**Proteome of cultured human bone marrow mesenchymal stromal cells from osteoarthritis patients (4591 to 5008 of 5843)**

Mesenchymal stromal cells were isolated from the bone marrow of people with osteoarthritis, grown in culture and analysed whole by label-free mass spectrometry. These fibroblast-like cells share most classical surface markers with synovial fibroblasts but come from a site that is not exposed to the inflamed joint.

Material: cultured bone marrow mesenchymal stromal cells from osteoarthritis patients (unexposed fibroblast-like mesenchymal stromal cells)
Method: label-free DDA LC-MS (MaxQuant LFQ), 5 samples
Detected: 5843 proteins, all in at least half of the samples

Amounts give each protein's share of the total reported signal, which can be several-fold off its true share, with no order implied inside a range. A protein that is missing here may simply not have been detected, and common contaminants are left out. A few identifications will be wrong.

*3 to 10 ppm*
ABCA8 (ABC-type organic anion transporter ABCA8) [O94911]
ACE (Angiotensin-converting enzyme) [P12821]
ADGRA2 (Adhesion G protein-coupled receptor A2) [Q96PE1]
AEBP1 (Adipocyte enhancer-binding protein 1) [Q8IUX7]
AGO3 (Protein argonaute-3) [Q9H9G7]
AHR (Aryl hydrocarbon receptor) [P35869]
AIFM2 (Ferroptosis suppressor protein 1) [Q9BRQ8]
AKAP10 (A-kinase anchor protein 10, mitochondrial) [O43572]
ALDH1A1 (Aldehyde dehydrogenase 1A1) [P00352]
ANGEL2 (Protein angel homolog 2) [Q5VTE6]
ANKIB1 (Ankyrin repeat and IBR domain-containing protein 1) [Q9P2G1]
ANKRD28 (Serine/threonine-protein phosphatase 6 regulatory ankyrin repeat subunit A) [O15084]
AP1S2 (AP-1 complex subunit sigma-2) [P56377]
AP4E1 (AP-4 complex subunit epsilon-1) [Q9UPM8]
ARHGEF11 (Rho guanine nucleotide exchange factor 11) [O15085]
ARHGEF6 (Rho guanine nucleotide exchange factor 6) [Q15052]
ARL4C (ADP-ribosylation factor-like protein 4C) [P56559]
ASH2L (Set1/Ash2 histone methyltransferase complex subunit ASH2) [Q9UBL3]
ATG2B (Autophagy-related protein 2 homolog B) [Q96BY7]
AVL9 (Late secretory pathway protein AVL9 homolog) [Q8NBF6]
B3GAT3 (Galactosylgalactosylxylosylprotein 3-beta-glucuronosyltransferase 3) [O94766]
B4GALT4 (Beta-1,4-galactosyltransferase 4) [O60513]
BCAR3 (Breast cancer anti-estrogen resistance protein 3) [O75815]
BET1 (BET1 homolog) [O15155]
BET1L (BET1-like protein) [Q9NYM9]
BNIP3 (BCL2/adenovirus E1B 19 kDa protein-interacting protein 3) [Q12983]
BOLA1 (BolA-like protein 1) [Q9Y3E2]
BTN3A3 (Butyrophilin subfamily 3 member A3) [O00478]
C15orf40 (UPF0235 protein C15orf40) [Q8WUR7]
C1orf43 (Protein C1orf43) [Q9BWL3]
C1S (Complement C1s subcomponent) [P09871]
C6orf47 (Uncharacterized protein C6orf47) [O95873]
C8orf33 (UPF0488 protein C8orf33) [Q9H7E9]
CA5B (Carbonic anhydrase 5B, mitochondrial) [Q9Y2D0]
CCDC86 (Coiled-coil domain-containing protein 86) [Q9H6F5]
CCDC91 (Coiled-coil domain-containing protein 91) [Q7Z6B0]
CD46 (Membrane cofactor protein) [P15529]
CDC37L1 (Hsp90 co-chaperone Cdc37-like 1) [Q7L3B6]
CDKN2C (Cyclin-dependent kinase 4 inhibitor C) [P42773]
CEBPZ (CCAAT/enhancer-binding protein zeta) [Q03701]
CFDP1 (Craniofacial development protein 1) [Q9UEE9]
CHCHD5 (Coiled-coil-helix-coiled-coil-helix domain-containing protein 5) [Q9BSY4]
CIC (Protein capicua homolog) [Q96RK0]
CNOT7 (CCR4-NOT transcription complex subunit 7) [Q9UIV1]
COA4 (Cytochrome c oxidase assembly factor 4 homolog, mitochondrial) [Q9NYJ1]
COLGALT2 (Procollagen galactosyltransferase 2) [Q8IYK4]
COQ6 (Ubiquinone biosynthesis monooxygenase COQ6, mitochondrial) [Q9Y2Z9]
CPSF1 (Cleavage and polyadenylation specificity factor subunit 1) [Q10570]
CREBBP (CREB-binding protein) [Q92793]
CRIM1 (Cysteine-rich motor neuron 1 protein) [Q9NZV1]
CUTC (Copper homeostasis protein cutC homolog) [Q9NTM9]
DAAM2 (Disheveled-associated activator of morphogenesis 2) [Q86T65]
DGAT1 (Diacylglycerol O-acyltransferase 1) [O75907]
DHRS3 (Short-chain dehydrogenase/reductase 3) [O75911]
ECM1 (Extracellular matrix protein 1) [Q16610]
ELOA (Elongin-A) [Q14241]
EMG1 (Ribosomal RNA small subunit methyltransferase NEP1) [Q92979]
ERCC2 (General transcription and DNA repair factor IIH helicase subunit XPD) [P18074]
ERF (ETS domain-containing transcription factor ERF) [P50548]
ERMP1 (Endoplasmic reticulum metallopeptidase 1) [Q7Z2K6]
EXOSC2 (Exosome complex component RRP4) [Q13868]
EXOSC3 (Exosome complex component RRP40) [Q9NQT5]
EXOSC7 (Exosome complex component RRP42) [Q15024]
FASTKD2 (FAST kinase domain-containing protein 2, mitochondrial) [Q9NYY8]
FBXO22 (F-box only protein 22) [Q8NEZ5]
FBXO4 (F-box only protein 4) [Q9UKT5]
FITM2 (Acyl-coenzyme A diphosphatase FITM2) [Q8N6M3]
FMO1 (Flavin-containing monooxygenase 1) [Q01740]
FRYL (Protein furry homolog-like) [O94915]
FUT8 (Alpha-(1,6)-fucosyltransferase) [Q9BYC5]
GABARAPL1 (Gamma-aminobutyric acid receptor-associated protein-like 1) [Q9H0R8]
GALC (Galactocerebrosidase) [P54803]
GDAP1 (Ganglioside-induced differentiation-associated protein 1) [Q8TB36]
GEMIN4 (Gem-associated protein 4) [P57678]
GNL3L (Guanine nucleotide-binding protein-like 3-like protein) [Q9NVN8]
GNPTG (N-acetylglucosamine-1-phosphotransferase subunit gamma) [Q9UJJ9]
GORAB (RAB6-interacting golgin) [Q5T7V8]
GPR176 (G-protein coupled receptor 176) [Q14439]
GRK2 (Beta-adrenergic receptor kinase 1) [P25098]
GTF2B (Transcription initiation factor IIB) [Q00403]
GTPBP6 (Putative GTP-binding protein 6) [O43824]
H0YC42 (Tumor protein D52)
HEXIM1 (Protein HEXIM1) [O94992]
HMGN2/HMGN3 (Non-histone chromosomal protein HMG-17) [P05204]
HSD3B7 (3 beta-hydroxysteroid dehydrogenase type 7) [Q9H2F3]
IFT25 (Intraflagellar transport protein 25 homolog) [Q9Y547]
IGF2 (Insulin-like growth factor 2) [P01344]
IMP4 (U3 small nucleolar ribonucleoprotein protein IMP4) [Q96G21]
INTS6 (Integrator complex subunit 6) [Q9UL03]
IRF3 (Interferon regulatory factor 3) [Q14653]
ISCA1 (Iron-sulfur cluster assembly 1 homolog, mitochondrial) [Q9BUE6]
ITPRID2 (Protein ITPRID2) [P28290]
IVNS1ABP (Influenza virus NS1A-binding protein) [Q9Y6Y0]
JAG1 (Protein jagged-1) [P78504]
KCTD21 (BTB/POZ domain-containing protein KCTD21) [Q4G0X4]
KHDRBS3 (KH domain-containing, RNA-binding, signal transduction-associated protein 3) [O75525]
KIAA0513 (Uncharacterized protein KIAA0513) [O60268]
KIAA0930 (Uncharacterized protein KIAA0930) [Q6ICG6]
KIF15 (Kinesin-like protein KIF15) [Q9NS87]
KLHL22 (Kelch-like protein 22) [Q53GT1]
KXD1 (KxDL motif-containing protein 1) [Q9BQD3]
LDB3 (LIM domain-binding protein 3) [O75112]
LEO1 (RNA polymerase-associated protein LEO1) [Q8WVC0]
LOXL1 (Lysyl oxidase homolog 1) [Q08397]
LPCAT4 (Lysophospholipid acyltransferase LPCAT4) [Q643R3]
LPXN (Leupaxin) [O60711]
LRRC15 (Leucine-rich repeat-containing protein 15) [Q8TF66]
LSM14B (Protein LSM14 homolog B) [Q9BX40]
LYAR (Cell growth-regulating nucleolar protein) [Q9NX58]
MAP3K4 (Mitogen-activated protein kinase kinase kinase 4) [Q9Y6R4]
MAPK7 (Mitogen-activated protein kinase 7) [Q13164]
MCM3AP (Germinal-center associated nuclear protein) [O60318]
MED15 (Mediator of RNA polymerase II transcription subunit 15) [Q96RN5]
MEF2D (Myocyte-specific enhancer factor 2D) [Q14814]
MFAP1 (Microfibrillar-associated protein 1) [P55081]
MFN1 (Mitofusin-1) [Q8IWA4]
MRAS (Ras-related protein M-Ras) [O14807]
MRGPRF (Mas-related G-protein coupled receptor member F) [Q96AM1]
MRPS21 (Small ribosomal subunit protein bS21m) [P82921]
MSH2 (DNA mismatch repair protein Msh2) [P43246]
MSI2 (RNA-binding protein Musashi homolog 2) [Q96DH6]
MSMO1 (Methylsterol monooxygenase 1) [Q15800]
MTM1 (Myotubularin) [Q13496]
NADSYN1 (Glutamine-dependent NAD(+) synthetase) [Q6IA69]
NAGPA (N-acetylglucosamine-1-phosphodiester alpha-N-acetylglucosaminidase) [Q9UK23]
NCOR1 (Nuclear receptor corepressor 1) [O75376]
NDUFAF3 (NADH dehydrogenase [ubiquinone] 1 alpha subcomplex assembly factor 3) [Q9BU61]
NEK1 (Serine/threonine-protein kinase Nek1) [Q96PY6]
NEO1 (Neogenin) [Q92859]
NFATC1 (Nuclear factor of activated T-cells, cytoplasmic 1) [O95644]
NFYA (Nuclear transcription factor Y subunit alpha) [P23511]
NGEF (Ephexin-1) [Q8N5V2]
NMRK1 (Nicotinamide riboside kinase 1) [Q9NWW6]
NOL10 (Nucleolar protein 10) [Q9BSC4]
NOL11 (Nucleolar protein 11) [Q9H8H0]
NOL7 (U3 small nucleolar RNA-associated protein NOL7) [Q9UMY1]
NRBP2 (Nuclear receptor-binding protein 2) [Q9NSY0]
NSUN4 (5-cytosine rRNA methyltransferase NSUN4) [Q96CB9]
NUBPL (Iron-sulfur cluster transfer protein NUBPL) [Q8TB37]
OMA1 (Metalloendopeptidase OMA1, mitochondrial) [Q96E52]
OSCP1 (Protein OSCP1) [Q8WVF1]
OSMR (Oncostatin-M-specific receptor subunit beta) [Q99650]
OTUD7B (OTU domain-containing protein 7B) [Q6GQQ9]
PARP10 (Protein mono-ADP-ribosyltransferase PARP10) [Q53GL7]
PCOLCE2 (Procollagen C-endopeptidase enhancer 2) [Q9UKZ9]
PDXP (Chronophin) [Q96GD0]
PHAF1 (Phagosome assembly factor 1) [Q9BSU1]
PHLDA3 (Pleckstrin homology-like domain family A member 3) [Q9Y5J5]
PIK3CB (Phosphatidylinositol 4,5-bisphosphate 3-kinase catalytic subunit beta isoform) [P42338]
PLCB1 (1-phosphatidylinositol 4,5-bisphosphate phosphodiesterase beta-1) [Q9NQ66]
PLEKHA2 (Pleckstrin homology domain-containing family A member 2) [Q9HB19]
PLGRKT (Plasminogen receptor (KT)) [Q9HBL7]
PODN (Podocan) [Q7Z5L7]
POLR2G (DNA-directed RNA polymerase II subunit RPB7) [P62487]
POM121C (Nuclear envelope pore membrane protein POM 121C) [A8CG34]
PORCN (Protein-serine O-palmitoleoyltransferase porcupine) [Q9H237]
PPAT (Amidophosphoribosyltransferase) [Q06203]
PQBP1 (Polyglutamine-binding protein 1) [O60828]
PRORP (Mitochondrial ribonuclease P catalytic subunit) [O15091]
PRPS2 (Ribose-phosphate pyrophosphokinase 2) [P11908]
PRRC2B (Protein PRRC2B) [Q5JSZ5]
PRRX1 (Paired mesoderm homeobox protein 1) [P54821]
PSEN2/PSEN1 (Presenilin-2) [P49810]
RAB29 (Ras-related protein Rab-7L1) [O14966]
RAB33B (Ras-related protein Rab-33B) [Q9H082]
RALGAPB (Ral GTPase-activating protein subunit beta) [Q86X10]
RASA2 (Ras GTPase-activating protein 2) [Q15283]
RBM12B (RNA-binding protein 12B) [Q8IXT5]
RFC5 (Replication factor C subunit 5) [P40937]
RMND1 (Required for meiotic nuclear division protein 1 homolog) [Q9NWS8]
RNF123 (E3 ubiquitin-protein ligase RNF123) [Q5XPI4]
ROR1 (Inactive tyrosine-protein kinase transmembrane receptor ROR1) [Q01973]
RPL22L1 (Ribosomal protein eL22-like) [Q6P5R6]
RRP15 (RRP15-like protein) [Q9Y3B9]
RTN2 (Reticulon-2) [O75298]
RUNX1 (Runt-related transcription factor 1) [Q01196]
SAAL1 (Protein SAAL1) [Q96ER3]
SAP130 (Histone deacetylase complex subunit SAP130) [Q9H0E3]
SCAF11 (Protein SCAF11) [Q99590]
SELENOS (Selenoprotein S) [Q9BQE4]
SENP3 (Sentrin-specific protease 3) [Q9H4L4]
SFT2D3 (Vesicle transport protein SFT2C) [Q587I9]
SFXN4 (Sideroflexin-4) [Q6P4A7]
SIRT5 (NAD-dependent protein deacylase sirtuin-5, mitochondrial) [Q9NXA8]
SLC16A2 (Monocarboxylate transporter 8) [P36021]
SLC16A7 (Monocarboxylate transporter 2) [O60669]
SLC29A1 (Equilibrative nucleoside transporter 1) [Q99808]
SLC2A3/SLC2A14 (Solute carrier family 2, facilitated glucose transporter member 3) [P11169]
SLC4A4 (Electrogenic sodium bicarbonate cotransporter 1) [Q9Y6R1]
SLC8A1 (Sodium/calcium exchanger 1) [P32418]
SMAD2 (Mothers against decapentaplegic homolog 2) [Q15796]
SMAD5 (Mothers against decapentaplegic homolog 5) [Q99717]
SNX19 (Sorting nexin-19) [Q92543]
SOWAHC (Ankyrin repeat domain-containing protein SOWAHC) [Q53LP3]
SPAG7 (Sperm-associated antigen 7) [O75391]
SPATA13 (Spermatogenesis-associated protein 13) [Q96N96]
SPATS2 (Spermatogenesis-associated serine-rich protein 2) [Q86XZ4]
SPG11 (Spatacsin) [Q96JI7]
SPIRE1 (Protein spire homolog 1) [Q08AE8]
SPRYD4 (SPRY domain-containing protein 4) [Q8WW59]
SQLE (Squalene monooxygenase) [Q14534]
SRBD1 (S1 RNA-binding domain-containing protein 1) [Q8N5C6]
STAG2 (Cohesin subunit SA-2) [Q8N3U4]
STK11IP (Serine/threonine-protein kinase 11-interacting protein) [Q8N1F8]
STON1 (Stonin-1) [Q9Y6Q2]
SUGCT (Succinyl-CoA:glutarate CoA-transferase) [Q9HAC7]
SUSD2 (Sushi domain-containing protein 2) [Q9UGT4]
SYNGR2 (Synaptogyrin-2) [O43760]
SZT2 (KICSTOR complex protein SZT2) [Q5T011]
TANGO6 (Transport and Golgi organization protein 6 homolog) [Q9C0B7]
TASOR2 (Protein TASOR 2) [Q5VWN6]
TEAD1 (Transcriptional enhancer factor TEF-1) [P28347]
TFB2M (Dimethyladenosine transferase 2, mitochondrial) [Q9H5Q4]
TFE3 (Transcription factor E3) [P19532]
THOC1 (THO complex subunit 1) [Q96FV9]
THOC5 (THO complex subunit 5) [Q13769]
TIMM8B (Mitochondrial import inner membrane translocase subunit Tim8 B) [Q9Y5J9]
TMED8 (Protein TMED8) [Q6PL24]
TMEM63B (Mechanosensitive cation channel TMEM63B) [Q5T3F8]
TNFAIP8L3 (Tumor necrosis factor alpha-induced protein 8-like protein 3) [Q5GJ75]
TOR2A (Torsin-2A) [Q5JU69]
TPRG1L (Tumor protein p63-regulated gene 1-like protein) [Q5T0D9]
TRAF6 (TNF receptor-associated factor 6) [Q9Y4K3]
TRAPPC10 (Trafficking protein particle complex subunit 10) [P48553]
TRAPPC2B/TRAPPC2 (Trafficking protein particle complex subunit 2B) [P0DI82]
TRAPPC9 (Trafficking protein particle complex subunit 9) [Q96Q05]
TRIM21 (E3 ubiquitin-protein ligase TRIM21) [P19474]
TRMT11 (tRNA (guanine(10)-N(2))-methyltransferase TRMT11) [Q7Z4G4]
TRPM4 (Transient receptor potential cation channel subfamily M member 4) [Q8TD43]
TSC1 (Hamartin) [Q92574]
TSC22D2 (TSC22 domain family protein 2) [O75157]
TSPAN3 (Tetraspanin-3) [O60637]
TTC7A (Tetratricopeptide repeat protein 7A) [Q9ULT0]
TTC9C (Tetratricopeptide repeat protein 9C) [Q8N5M4]
UPF3B (Regulator of nonsense transcripts 3B) [Q9BZI7]
URB1 (Nucleolar pre-ribosomal-associated protein 1) [O60287]
USP11 (Ubiquitin carboxyl-terminal hydrolase 11) [P51784]
USP16 (Ubiquitin carboxyl-terminal hydrolase 16) [Q9Y5T5]
USP19 (Ubiquitin carboxyl-terminal hydrolase 19) [O94966]
VAMP4 (Vesicle-associated membrane protein 4) [O75379]
WBP2 (WW domain-binding protein 2) [Q969T9]
WDFY3 (WD repeat and FYVE domain-containing protein 3) [Q8IZQ1]
WDR19 (WD repeat-containing protein 19) [Q8NEZ3]
WDR37 (WD repeat-containing protein 37) [Q9Y2I8]
WDR46 (WD repeat-containing protein 46) [O15213]
WDR48 (WD repeat-containing protein 48) [Q8TAF3]
WDR59 (GATOR2 complex protein WDR59) [Q6PJI9]
WRNIP1 (ATPase WRNIP1) [Q96S55]
XRCC4 (DNA repair protein XRCC4) [Q13426]
XYLB (Xylulose kinase) [O75191]
ZC3H11A (Zinc finger CCCH domain-containing protein 11A) [O75152]
ZC3H7B (Zinc finger CCCH domain-containing protein 7B) [Q9UGR2]
ZDHHC3 (Palmitoyltransferase ZDHHC3) [Q9NYG2]
ZEB2 (Zinc finger E-box-binding homeobox 2) [O60315]
ZMIZ2/ZMIZ1 (Zinc finger MIZ domain-containing protein 2) [Q8NF64]
ZNF638 (Zinc finger protein 638) [Q14966]
ZYG11B (Protein zyg-11 homolog B) [Q9C0D3]

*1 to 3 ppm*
ABL1 (Tyrosine-protein kinase ABL1) [P00519]
ACYP2 (Acylphosphatase-2) [P14621]
AMIGO2 (Amphoterin-induced protein 2) [Q86SJ2]
APAF1 (Apoptotic protease-activating factor 1) [O14727]
APOD (Apolipoprotein D) [P05090]
ARB2A (Cotranscriptional regulator ARB2A) [Q8WUF8]
ARHGAP26 (Rho GTPase-activating protein 26) [Q9UNA1]
ARHGEF40 (Rho guanine nucleotide exchange factor 40) [Q8TER5]
ARLN (Sarcoplasmic/endoplasmic reticulum calcium ATPase regulator ARLN) [Q8WVX3]
ATRX (Transcriptional regulator ATRX) [P46100]
ATXN3 (Ataxin-3) [P54252]
BIRC2 (Baculoviral IAP repeat-containing protein 2) [Q13490]
BMP2K (BMP-2-inducible protein kinase) [Q9NSY1]
BSCL2 (Seipin) [Q96G97]
BSDC1 (BSD domain-containing protein 1) [Q9NW68]
C6orf89 (Bombesin receptor-activated protein C6orf89) [Q6UWU4]
C9orf78 (Splicing factor C9orf78) [Q9NZ63]
CAB39L (Calcium-binding protein 39-like) [Q9H9S4]
CAMSAP1 (Calmodulin-regulated spectrin-associated protein 1) [Q5T5Y3]
CCNH (Cyclin-H) [P51946]
CCNK (Cyclin-K) [O75909]
CDC123 (Translation initiation factor eIF2 assembly protein) [O75794]
CDC42EP5 (Cdc42 effector protein 5) [Q6NZY7]
CDKN1A (Cyclin-dependent kinase inhibitor 1) [P38936]
CEP350 (Centrosome-associated protein 350) [Q5VT06]
CEP44 (Centrosomal protein of 44 kDa) [Q9C0F1]
CGGBP1 (CGG triplet repeat-binding protein 1) [Q9UFW8]
CHLSN (Protein cholesin) [Q9BRJ6]
CHST14 (Carbohydrate sulfotransferase 14) [Q8NCH0]
CHURC1 (Protein Churchill) [Q8WUH1]
CMC2 (COX assembly mitochondrial protein 2 homolog) [Q9NRP2]
COL7A1 (Collagen alpha-1(VII) chain) [Q02388]
COX11 (Cytochrome c oxidase assembly protein COX11, mitochondrial) [Q9Y6N1]
CROT (Peroxisomal carnitine O-octanoyltransferase) [Q9UKG9]
CRTC2 (CREB-regulated transcription coactivator 2) [Q53ET0]
CTBS (Di-N-acetylchitobiase) [Q01459]
CTDSP1 (Carboxy-terminal domain RNA polymerase II polypeptide A small phosphatase 1) [Q9GZU7]
CYP4V2 (Cytochrome P450 4V2) [Q6ZWL3]
DENND2B (DENN domain-containing protein 2B) [P78524]
DHX57 (Putative ATP-dependent RNA helicase DHX57) [Q6P158]
DMAP1 (DNA methyltransferase 1-associated protein 1) [Q9NPF5]
DNAJC9 (DnaJ homolog subfamily C member 9) [Q8WXX5]
DYRK1A (Dual specificity tyrosine-phosphorylation-regulated kinase 1A) [Q13627]
ECD (Protein ecdysoneless homolog) [O95905]
ECSIT (Evolutionarily conserved signaling intermediate in Toll pathway, mitochondrial) [Q9BQ95]
ELP2 (Elongator complex protein 2) [Q6IA86]
ENPP2 (Autotaxin) [Q13822]
EPHB2 (Ephrin type-B receptor 2) [P29323]
ERCC6 (DNA excision repair protein ERCC-6) [Q03468]
EVI5L (EVI5-like protein) [Q96CN4]
EXTL2 (Exostosin-like 2) [Q9UBQ6]
FAM168A (Protein FAM168A) [Q92567]
FHIP1B (FHF complex subunit HOOK-interacting protein 1B) [Q8N612]
FYN (Tyrosine-protein kinase Fyn) [P06241]
GLIPR1 (Glioma pathogenesis-related protein 1) [P48060]
GTF2H1 (General transcription factor IIH subunit 1) [P32780]
GTPBP10 (GTP-binding protein 10) [A4D1E9]
GXYLT1 (Glucoside xylosyltransferase 1) [Q4G148]
HAS1 (Hyaluronan synthase 1) [Q92839]
HCLS1 (Hematopoietic lineage cell-specific protein) [P14317]
HDAC1 (Histone deacetylase 1) [Q13547]
HDAC4 (Histone deacetylase 4) [P56524]
HECTD4 (Probable E3 ubiquitin-protein ligase HECTD4) [Q9Y4D8]
HEG1 (Protein HEG homolog 1) [Q9ULI3]
HMGN1 (Non-histone chromosomal protein HMG-14) [P05114]
IGF1R (Insulin-like growth factor 1 receptor) [P08069]
IMP3 (U3 small nucleolar ribonucleoprotein protein IMP3) [Q9NV31]
INPP5K (Inositol polyphosphate 5-phosphatase K) [Q9BT40]
INTS5 (Integrator complex subunit 5) [Q6P9B9]
IRAG1 (Inositol 1,4,5-triphosphate receptor associated 1) [Q9Y6F6]
ITPK1 (Inositol-tetrakisphosphate 1-kinase) [Q13572]
KATNB1 (Katanin p80 WD40 repeat-containing subunit B1) [Q9BVA0]
KIF4A (Chromosome-associated kinesin KIF4A) [O95239]
LRRC20 (Leucine-rich repeat-containing protein 20) [Q8TCA0]
LYRM4 (LYR motif-containing protein 4) [Q9HD34]
MDN1 (Midasin) [Q9NU22]
MEPCE (7SK snRNA methylphosphate capping enzyme) [Q7L2J0]
MNAT1 (CDK-activating kinase assembly factor MAT1) [P51948]
MON1B (Vacuolar fusion protein MON1 homolog B) [Q7L1V2]
MORF4L1 (Mortality factor 4-like protein 1) [Q9UBU8]
MRPL22 (Large ribosomal subunit protein uL22m) [Q9NWU5]
MRPL54 (Large ribosomal subunit protein mL54) [Q6P161]
MTPAP (Poly(A) RNA polymerase, mitochondrial) [Q9NVV4]
MTRES1 (Mitochondrial transcription rescue factor 1) [Q9P0P8]
NAAA (N-acylethanolamine-hydrolyzing acid amidase) [Q02083]
NAB2 (NGFI-A-binding protein 2) [Q15742]
NBN (Nibrin) [O60934]
NCAPH (Condensin complex subunit 2) [Q15003]
NELFE (Negative elongation factor E) [P18615]
NIP7 (60S ribosome subunit biogenesis protein NIP7 homolog) [Q9Y221]
NKTR (NK-tumor recognition protein) [P30414]
NOP9 (Nucleolar protein 9) [Q86U38]
OCIAD2 (OCIA domain-containing protein 2) [Q56VL3]
ORMDL3 (ORM1-like protein 3) [Q8N138]
P3H2 (Prolyl 3-hydroxylase 2) [Q8IVL5]
PANK2 (Pantothenate kinase 2, mitochondrial) [Q9BZ23]
PARS2 (Probable proline--tRNA ligase, mitochondrial) [Q7L3T8]
PCDHGA12 (Protocadherin gamma-A12) [O60330]
PHF2 (Lysine-specific demethylase PHF2) [O75151]
PNKD (Probable thioesterase PNKD) [Q8N490]
PNPLA4 (Patatin-like phospholipase domain-containing protein 4) [P41247]
PNPLA8 (Calcium-independent phospholipase A2-gamma) [Q9NP80]
PPP4R3B (Serine/threonine-protein phosphatase 4 regulatory subunit 3B) [Q5MIZ7]
PRELP (Prolargin) [P51888]
PRKD2 (Serine/threonine-protein kinase D2) [Q9BZL6]
PROCR (Endothelial protein C receptor) [Q9UNN8]
PTEN (Phosphatidylinositol 3,4,5-trisphosphate 3-phosphatase and dual-specificity protein phosphatase PTEN) [P60484]
PTPRS (Receptor-type tyrosine-protein phosphatase S) [Q13332]
PXDC1 (PX domain-containing protein 1) [Q5TGL8]
PXMP2 (Peroxisomal membrane protein 2) [Q9NR77]
R3HDM4 (R3H domain-containing protein 4) [Q96D70]
RAB27A (Ras-related protein Rab-27A) [P51159]
RAMAC/RAMACL (RNA guanine-N7 methyltransferase activating subunit) [Q9BTL3]
RCC1L (RCC1-like G exchanging factor-like protein) [Q96I51]
RFC3 (Replication factor C subunit 3) [P40938]
RGN (Regucalcin) [Q15493]
RNF149 (E3 ubiquitin-protein ligase RNF149) [Q8NC42]
RUNX2 (Runt-related transcription factor 2) [Q13950]
SENP8 (Sentrin-specific protease 8) [Q96LD8]
SGCG (Gamma-sarcoglycan) [Q13326]
SLC15A4 (Solute carrier family 15 member 4) [Q8N697]
SLC30A9 (Proton-coupled zinc antiporter SLC30A9, mitochondrial) [Q6PML9]
SLC49A4 (Solute carrier family 49 member 4) [Q96SL1]
SMAP (Small acidic protein) [O00193]
SMARCE1 (SWI/SNF-related matrix-associated actin-dependent regulator of chromatin subfamily E member 1) [Q969G3]
SMDT1 (Essential MCU regulator, mitochondrial) [Q9H4I9]
SMURF2 (E3 ubiquitin-protein ligase SMURF2) [Q9HAU4]
SORBS1 (Sorbin and SH3 domain-containing protein 1) [Q9BX66]
SPOCK1 (Testican-1) [Q08629]
SSH1 (Protein phosphatase Slingshot homolog 1) [Q8WYL5]
STARD3NL (STARD3 N-terminal-like protein) [O95772]
SYNE2 (Nesprin-2) [Q8WXH0]
TAF10 (Transcription initiation factor TFIID subunit 10) [Q12962]
TBC1D4 (TBC1 domain family member 4) [O60343]
TDRD7 (Tudor domain-containing protein 7) [Q8NHU6]
TERF2IP (Telomeric repeat-binding factor 2-interacting protein 1) [Q9NYB0]
THOC7 (THO complex subunit 7) [Q6I9Y2]
TMA16 (Translation machinery-associated protein 16) [Q96EY4]
TMEM237 (Transmembrane protein 237) [Q96Q45]
TOX4 (TOX high mobility group box family member 4) [O94842]
TPX2 (Targeting protein for Xklp2) [Q9ULW0]
TRAF2 (TNF receptor-associated factor 2) [Q12933]
TRIR (Telomerase RNA component interacting RNase) [Q9BQ61]
TRMT1L (tRNA (guanine(27)-N(2))-dimethyltransferase) [Q7Z2T5]
TRUB1 (Pseudouridylate synthase TRUB1) [Q8WWH5]
TTC21B (Tetratricopeptide repeat protein 21B) [Q7Z4L5]
TTC39B (Tetratricopeptide repeat protein 39B) [Q5VTQ0]
TUT7 (Terminal uridylyltransferase 7) [Q5VYS8]
UEVLD (Ubiquitin-conjugating enzyme E2 variant 3) [Q8IX04]
URGCP (Up-regulator of cell proliferation) [Q8TCY9]
WDR70 (WD repeat-containing protein 70) [Q9NW82]
WDR74 (WD repeat-containing protein 74) [Q6RFH5]
WTAP (Pre-mRNA-splicing regulator WTAP) [Q15007]
XIAP (E3 ubiquitin-protein ligase XIAP) [P98170]
XPC (DNA repair protein complementing XP-C cells) [Q01831]
XYLT1 (Xylosyltransferase 1) [Q86Y38]
ZBTB8OS (Protein archease) [Q8IWT0]
ZFAND1 (AN1-type zinc finger protein 1) [Q8TCF1]
ZFYVE9 (Zinc finger FYVE domain-containing protein 9) [O95405]
ZKSCAN1 (Zinc finger protein with KRAB and SCAN domains 1) [P17029]
ZNF330 (Zinc finger protein 330) [Q9Y3S2]